== A0A4X1UFV5, Endoplasmic reticulum chaperone BIP in Sus scrofa ==

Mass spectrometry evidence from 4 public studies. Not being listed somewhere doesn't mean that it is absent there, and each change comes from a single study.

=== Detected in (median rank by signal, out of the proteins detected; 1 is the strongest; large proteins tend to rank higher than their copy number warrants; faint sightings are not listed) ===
pituitary gland: #37 of 6400 (1 study)
vocal fold: #65 of 1600 (1 study)
small intestine submucosa: #62 of 1300 (1 study)
feces (microbial community with Sus scrofa domesticus): #35 of 160 (1 study)
heart: #180 of 1400 (1 study)